## Glucosone

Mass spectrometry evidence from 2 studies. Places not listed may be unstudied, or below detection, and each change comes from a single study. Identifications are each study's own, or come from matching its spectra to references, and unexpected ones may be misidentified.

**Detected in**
colonized wood (Exidia glandulosa with Fagus sylvatica) [1 study]
colonized wood (Mucidula mucida with Fagus sylvatica) [1 study]
urine (Rattus norvegicus) [1 study]